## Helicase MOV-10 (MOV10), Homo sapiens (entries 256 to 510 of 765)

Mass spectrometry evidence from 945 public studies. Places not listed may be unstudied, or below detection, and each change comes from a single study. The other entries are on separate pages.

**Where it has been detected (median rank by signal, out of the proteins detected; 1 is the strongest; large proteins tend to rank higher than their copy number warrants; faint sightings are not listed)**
- iPSC-derived astrocytes (Homo sapiens with JC polyomavirus)  #2200 of 7600 (1 study)
- teratoma  #1500 of 3400 (1 study)
- LS174T cells  #1700 of 4700 (2 studies, 1600 to 1900)
- A549 cells (Homo sapiens with Simian adenovirus Y25 with Severe acute respiratory syndrome coronavirus 2)  #2000 of 6400 (1 study)
- diffuse intrinsic pontine glioma cells  #1600 of 3800 (1 study)
- MKL-1 cells (Homo sapiens with Merkel cell polyomavirus)  #1600 of 3900 (1 study)
- 22Rv1 cells  #1900 of 6000 (5 studies, 1700 to 3200)
- U-87 MG cells  #1800 of 5200 (4 studies, 1100 to 2800)
- pancreatic neuroendocrine neoplasm  #2100 of 7000 (1 study)
- bone marrow plasma cells  #2000 of 5900 (1 study)
- SW48 cells  #1500 of 3400 (1 study)
- OVCAR-8 cells  #2000 of 6300 (2 studies, 1200 to 2900)
- liver spheroids  #2000 of 5900 (1 study)
- pericytes  #2100 of 6500 (1 study)
- AGS cells  #1900 of 5300 (3 studies, 1100 to 2500)
- prostate cancer cells  #2400 of 8400 (2 studies, 2000 to 2700)
- SCC61 cells  #1500 of 3300 (1 study)
- HPAC cells  #1700 of 4300 (2 studies, 1600 to 1800)
- MEG-01 cells  #2200 of 7300 (2 studies, 1800 to 2600)
- intestinal organoid monolayers (Homo sapiens with microbial community)  #2100 of 6300 (1 study)
- kidney organoids  #1600 of 3800 (2 studies, 1300 to 1900)
- iPSC-derived cardiomyocytes  #2100 of 6200 (5 studies, 700 to 3400)
- LPS141 cells  #2100 of 6600 (1 study)
- LNCaP cells  #2100 of 6100 (6 studies, 1500 to 2700)
- PEER cells  #1500 of 3400 (1 study)
- Mono-Mac-6 cells  #2100 of 6000 (1 study)
- Kasumi-1 cells  #1800 of 4500 (3 studies, 1300 to 2100)
- BT-474 cells  #2000 of 5800 (4 studies, 1800 to 2400)
- KGN cells  #1700 of 4100 (3 studies, 1200 to 2700)
- kidney endothelial cells  #2500 of 8500 (1 study)
- cardiac organoids  #2200 of 6600 (1 study)
- hepatocyte-like cells  #1500 of 3300 (1 study)
- A375 cells  #2100 of 6000 (13 studies, middle half 1500 to 2700)
- A549 cells (Homo sapiens with Influenza B virus)  #2000 of 5300 (1 study)
- brain endothelial cells  #2500 of 8500 (1 study)
- KM12 cells  #2000 of 5500 (2 studies, 1400 to 2600)
- A549 cells (Homo sapiens with Influenza A virus)  #2300 of 7100 (4 studies, 1800 to 3800)
- aortic endothelial cells  #2500 of 8600 (1 study)
- U251 cells  #2000 of 5400 (3 studies, 1600 to 3200)
- THP-1 cells (Homo sapiens with Mycobacterium marinum)  #1500 of 3100 (1 study)
- RPE1 cells  #1900 of 4600 (3 studies, 1800 to 2700)
- MOLT-16 cells  #1600 of 3400 (1 study)
- LM2 cells  #2400 of 7400 (1 study)
- H1299 cells  #2300 of 7300 (3 studies, 1400 to 2800)
- ChiPS4 cells  #1700 of 3900 (1 study)
- cholangiocytes  #2400 of 7500 (1 study)
- CD8+ CAR-T cells  #2200 of 6400 (1 study)
- 3D bone model  #1600 of 3300 (1 study)
- HFF-1 cells (Homo sapiens with Monkeypox virus)  #1500 of 3000 (1 study)
- jejunal enterocytes  #2200 of 6200 (1 study)
- SH-SY5Y cells  #2400 of 7500 (11 studies, middle half 2000 to 2900)
- lung endothelial cells  #2600 of 8500 (1 study)
- H9 embryonic stem cells  #1900 of 4600 (1 study)
- Calu-3 cells (Homo sapiens with Severe acute respiratory syndrome coronavirus 2)  #2400 of 7400 (4 studies, 2400 to 4500)
- HCC1937 cells  #1800 of 4100 (1 study)
- esophagus  #2200 of 5900 (2 studies, 2100 to 2200)
- HSB-2 cells  #1600 of 3300 (1 study)
- ES-2 cells  #1900 of 4800 (1 study)
- synovial membrane  #2300 of 7000 (1 study)
- SK-N-BE(2) cells  #2300 of 6600 (2 studies, 2100 to 2400)
- CD34+ hematopoietic stem/progenitor cells  #2400 of 7000 (1 study)
- LP-1 cells  #2500 of 8100 (1 study)
- 143B cells  #1900 of 4500 (1 study)
- low-grade serous ovarian carcinoma cell lines  #2100 of 5500 (1 study)
- HT-1080 cells  #2300 of 6600 (4 studies, 970 to 3000)
- MD55A3 cells  #2500 of 7700 (1 study)
- iPSC-derived endothelial cells  #2300 of 6700 (1 study)
- MIA PaCa-2 cells  #2200 of 6100 (7 studies, 1300 to 4200)
- ReN-derived astrocytes  #1400 of 2300 (1 study)
- kidney cortex  #2200 of 6200 (1 study)
- kidney  #1900 of 4500 (3 studies, 1500 to 2400)
- SUIT-2 cells  #1400 of 2500 (1 study)
- gingival fibroblasts (Homo sapiens with Human alphaherpesvirus 1)  #2100 of 5200 (1 study)
- KM12SM cells  #2400 of 6700 (1 study)
- hematopoietic stem cells  #1700 of 3500 (1 study)
- colon organoids  #2100 of 5400 (2 studies, 1300 to 2900)
- ACH-3P cells  #1500 of 2600 (1 study)
- pericytes (Homo sapiens with Severe acute respiratory syndrome coronavirus 2)  #2400 of 6500 (1 study)
- pericytes (Homo sapiens with Human immunodeficiency virus 1 with Severe acute respiratory syndrome coronavirus 2)  #2400 of 6500 (1 study)
- A549-ACE2 cells  #2200 of 5700 (3 studies, 2100 to 3400)
- U1 cells (Homo sapiens with Human immunodeficiency virus 1)  #2400 of 6400 (1 study)
- ovarian carcinoma  #2000 of 4400 (1 study)
- P12-ICHIKAWA cells  #1700 of 3300 (1 study)
- adrenal gland  #2400 of 6300 (3 studies, 1600 to 2600)
- pancreas  #2300 of 6200 (3 studies, 1900 to 3400)
- LN-18 cells  #1400 of 2300 (1 study)
- patient-derived tumoroids  #2400 of 6600 (1 study)
- dermal lymphatic endothelial cells  #2000 of 4600 (1 study)
- trophoblast stem cells  #2200 of 5200 (2 studies, 1600 to 2800)
- skin fibroblasts  #2000 of 4500 (5 studies, 880 to 2800)
- HPNE cells  #2100 of 4900 (1 study)
- JHOC-5 cells  #2500 of 6900 (2 studies, 1700 to 3200)
- ACHN cells  #1800 of 3400 (1 study)
- stem cell-derived cardiomyocyte aggregates  #1900 of 4000 (1 study)
- HMy2.C1R cells  #2700 of 7700 (1 study)
- OECM-1 cells  #2500 of 6700 (1 study)
- SW480 cells  #2500 of 6700 (8 studies, middle half 2100 to 2700)
- lung microvascular endothelial cells  #2100 of 4600 (1 study)
- HMEC-1 cells  #1800 of 3300 (1 study)
- VCaP cells  #2400 of 6300 (2 studies, 1500 to 3300)
- OKF6/TERT1 cells  #2000 of 4100 (1 study)
- AML cells  #2300 of 5800 (4 studies, 1800 to 3300)
- K029A cells  #2500 of 6600 (1 study)
- PEO1 cells  #2400 of 6300 (1 study)
- SCaBER cells  #2300 of 5400 (1 study)
- glioblastoma cells  #2500 of 6800 (4 studies, 600 to 4700)
- AC16 cells  #2500 of 6500 (2 studies, 2200 to 2700)
- SK-HEP-1 cells  #1900 of 3600 (1 study)
- liver endothelial cells  #2900 of 8400 (1 study)
- ovarian tumor  #2700 of 7300 (3 studies, 1700 to 3700)
- A549-ACE2 cells (Homo sapiens with Severe acute respiratory syndrome coronavirus 2)  #2300 of 5700 (3 studies, 2100 to 3400)
- N/TERT keratinocytes  #2100 of 4700 (1 study)
- iPSC-derived cardiomyocyte differentiation culture  #2100 of 4400 (1 study)
- SW620 cells  #2500 of 6700 (4 studies, 2000 to 3100)
- SKM-1 cells  #2400 of 6000 (1 study)
- jejunal mucosa  #2500 of 6400 (1 study)
- blood outgrowth endothelial cells  #2900 of 8300 (1 study)
- PC-3 cells  #2400 of 5800 (10 studies, middle half 1900 to 3200)
- endothelial cells  #2100 of 4300 (1 study)
- KM12L4a cells  #2400 of 5600 (1 study)
- EGI-1 cells  #2400 of 5800 (1 study)
- JSQ-3 cells  #1800 of 3300 (1 study)
- 92-1 cells  #1700 of 2900 (1 study)
- H1944 cells  #1600 of 2700 (1 study)
- MNT-1 cells  #2400 of 5800 (2 studies, 1800 to 3000)
- jejunal enteroids  #2600 of 6700 (1 study)
- THP-1 macrophages  #2300 of 5200 (6 studies, 1000 to 2900)
- paraganglioma  #1900 of 3500 (1 study)
- acute myeloid leukemia cells  #2100 of 4300 (1 study)
- Huh7 xenograft tumor (Homo sapiens with Mus musculus)  #2100 of 4400 (1 study)
- WI-38 cells  #1600 of 2500 (1 study)
- synovial fibroblasts  #2500 of 6000 (1 study)
- urine  #1500 of 2300 (1 study)
- valve interstitial cells  #2800 of 7600 (1 study)
- exocrine pancreas parenchyma  #2500 of 5900 (1 study)
- astrocytes  #2000 of 4000 (2 studies, 1600 to 2400)
- fibroblasts (Homo sapiens with human cytomegalovirus)  #2600 of 6600 (1 study)
- melanoma  #2800 of 7400 (2 studies, 740 to 4800)
- RPTEC/TERT1 cells  #2000 of 4000 (1 study)
- 451Lu cells  #2000 of 4000 (1 study)
- MDA-MB-231 cells  #2500 of 5800 (20 studies, middle half 2000 to 2900)
- endometrium  #2000 of 4000 (1 study)
- OMM2.3 cells  #1900 of 3300 (1 study)
- urothelial tumoroids  #2000 of 3800 (1 study)
- cerebral organoids  #2500 of 6100 (7 studies, 1500 to 3300)
- keratinocytes  #2100 of 4200 (4 studies, 1600 to 3000)
- WPMY-1 cells  #1800 of 3100 (1 study)
- MO3.13 cells  #1800 of 3200 (1 study)
- astrocytes (Homo sapiens with Severe acute respiratory syndrome coronavirus 2)  #2400 of 5600 (1 study)
- oral squamous cell carcinoma  #2200 of 4600 (1 study)
- intrahepatic cholangiocarcinoma cell lines  #1700 of 2700 (1 study)
- craniopharyngioma  #2000 of 3600 (1 study)
- Capan-2 cells  #2300 of 4900 (1 study)
- skin  #2300 of 4700 (5 studies, 1800 to 3000)
- colorectal cancer organoids  #2700 of 6300 (2 studies, 2500 to 2800)
- HEL cells  #2500 of 5500 (1 study)
- H441 cells  #2900 of 7600 (3 studies, 880 to 3400)
- Patu-T cells  #1800 of 2800 (1 study)
- cytotrophoblast progenitor cells  #1800 of 2900 (1 study)
- iPSC-derived macrophages  #3200 of 9100 (1 study)
- BT40 cells  #2300 of 4600 (1 study)
- BeWo b30 cells  #2100 of 4000 (1 study)
- astrocytes (Homo sapiens with Human immunodeficiency virus 1 with Severe acute respiratory syndrome coronavirus 2)  #2500 of 5600 (1 study)
- cardiac endothelial cells  #3100 of 8400 (1 study)
- Flp-In 293 cells  #3000 of 7700 (1 study)
- pancreatic tumor  #3100 of 8200 (2 studies, 2200 to 3900)
- MDA-MB-415 cells  #2200 of 4000 (1 study)
- iPSC-derived astrocytes  #2800 of 6800 (4 studies, 1900 to 4400)
- placenta  #1700 of 2500 (1 study)
- OCI-AML5 cells  #2600 of 5900 (1 study)
- Ramos cells  #2800 of 6800 (1 study)
- MOLM-13 cells  #2800 of 6600 (2 studies, 1900 to 3600)
- KURAMOCHI cells  #2400 of 5100 (1 study)
- SK-BR-3 cells  #2600 of 5600 (1 study)
- bronchial epithelial cells (Homo sapiens with Severe acute respiratory syndrome-related coronavirus)  #2500 of 5400 (1 study)
- HSMM-C3 cells  #2200 of 4100 (1 study)
- bronchial epithelial cells (Homo sapiens with Severe acute respiratory syndrome coronavirus 2)  #2500 of 5400 (1 study)
- OCI-AML3 cells  #2300 of 4300 (3 studies, 2100 to 2900)
- skin organoid epidermis  #2900 of 7100 (1 study)
- pancreatic islets  #2600 of 5800 (2 studies, 1800 to 3500)
- cultured adipocytes  #2700 of 6000 (1 study)
- T47D cells  #2400 of 4800 (7 studies, 1100 to 3000)
- UT-7 cells  #2700 of 5900 (1 study)
- iPSC-derived microglia  #2900 of 6700 (2 studies, 2200 to 3500)
- SD-1 cells  #2600 of 5700 (1 study)
- mammary epithelial and breast cancer cell lines  #2300 of 4300 (1 study)
- bone marrow mesenchymal stromal cells  #2700 of 5800 (1 study)
- ML-2 cells  #2700 of 5800 (1 study)
- organotypic epidermis  #2900 of 6700 (1 study)
- right ventricle myocardium  #1800 of 2600 (1 study)
- HGEK-16 gingival keratinocytes (Homo sapiens with Aggregatibacter aphrophilus)  #2000 of 3300 (1 study)
- HGEK-16 gingival keratinocytes (Homo sapiens with Aggregatibacter aphrophilus with Aggregatibacter actinomycetemcomitans)  #2000 of 3300 (1 study)
- A549 cells  #2900 of 6500 (24 studies, middle half 2200 to 3100)
- PL-21 cells  #2700 of 5700 (1 study)
- NCI-H1650 cells  #2100 of 3300 (1 study)
- NLF cells  #2100 of 3600 (1 study)
- NT2-D1 cells  #2500 of 4800 (1 study)
- urothelial tumor cells  #2200 of 3700 (1 study)
- skin tumor  #2900 of 6500 (1 study)
- lung tumor  #2700 of 5700 (4 studies, 1500 to 3700)
- HGEK-16 gingival keratinocytes  #2000 of 3100 (1 study)
- limbal epithelial stem cells  #2300 of 4100 (1 study)
- NCI-H1975 cells  #2700 of 5500 (2 studies, 2100 to 3300)
- brain  #2500 of 4900 (2 studies, 1800 to 3300)
- HGEK-16 gingival keratinocytes (Homo sapiens with Aggregatibacter actinomycetemcomitans)  #2100 of 3300 (1 study)
- neural progenitor cells  #3200 of 7500 (2 studies, 2000 to 4300)
- C-28/I2 cells  #2300 of 3800 (1 study)
- placental villi (Homo sapiens with Zika virus)  #2100 of 3200 (1 study)
- mobilized peripheral blood CD34+ cells  #3300 of 8300 (1 study)
- SW1463 cells  #3400 of 8600 (1 study)
- neuroblastoma cells  #2300 of 3800 (1 study)
- sperm  #2600 of 5000 (4 studies, 1600 to 5900)
- bronchial epithelial cells  #2500 of 4600 (2 studies, 2400 to 2600)
- RH36 cells  #2400 of 4300 (1 study)
- OE19 cells  #2100 of 3200 (1 study)
- podocytes  #2000 of 2900 (1 study)
- T cells  #2500 of 4400 (3 studies, 1800 to 3400)
- exocrine pancreas  #2900 of 5800 (2 studies, 2600 to 3200)
- MDA-MB-231-LM2 cells  #2800 of 5600 (1 study)
- SK-N-BE(2) cells (Homo sapiens with Human alphaherpesvirus 3)  #2800 of 5600 (1 study)
- EA.hy926 cells  #3400 of 7900 (2 studies, 3300 to 3400)
- KM12C cells  #3100 of 6800 (1 study)
- luminal progenitor cells  #2900 of 5800 (1 study)
- peripheral blood leukemia cells  #2900 of 5600 (3 studies, 2400 to 3600)
- WaGa cells (Homo sapiens with Merkel cell polyomavirus)  #2500 of 4200 (1 study)
- intestinal epithelial cell monolayers  #2800 of 5500 (1 study)
- MFM223 and MDA-MB-231 cells  #3200 of 6900 (1 study)
- ME-1 cells  #2900 of 5800 (1 study)
- Caki-2 cells  #2200 of 3300 (1 study)
- induced neurons  #3400 of 7600 (3 studies, 2200 to 3700)
- SEM cells  #3500 of 8100 (1 study)
- A549 cells (Homo sapiens with Human adenovirus C serotype 5)  #2900 of 5600 (1 study)
- 2-cell embryo  #3100 of 6100 (1 study)
- MUTZ-3 cells  #2500 of 4200 (1 study)
- colon  #2600 of 4400 (3 studies, 2400 to 4000)
- JeKo-1 cells  #2900 of 5500 (1 study)
- EOL-1 cells  #3000 of 5900 (1 study)
- patient-derived glioblastoma cells  #2500 of 4100 (1 study)
- lung adenocarcinoma cells  #3400 of 7100 (2 studies, 2900 to 3900)
- pancreatic stroma  #2900 of 5300 (1 study)
- MelJuSo cells  #2900 of 5000 (2 studies, 2100 to 3600)
- microglia  #3400 of 7200 (1 study)
- NB4 cells  #2800 of 4900 (2 studies, 2300 to 3400)
- stem cell-derived islets  #2800 of 4700 (1 study)
- A375R cells  #3100 of 5600 (1 study)
- Calu-3 cells  #3500 of 7400 (2 studies, 2500 to 4600)
- Panc-1 cells  #3300 of 6600 (5 studies, 980 to 3600)
- meibomian gland carcinoma cells  #2500 of 3800 (1 study)
- CD4+ T cells  #3600 of 7700 (2 studies, 3200 to 4000)
- bone marrow stromal stem cells  #2500 of 3700 (1 study)
- lymphoma cell lines  #3900 of 9100 (1 study)
- SW480 and SW620 cells  #2500 of 3700 (1 study)
- MM.1S cells  #3000 of 5300 (2 studies, 2700 to 3400)
- CD4+ CAR-T cells  #3000 of 5100 (1 study)
- SK-N-BE(2)-C cells  #2900 of 4700 (1 study)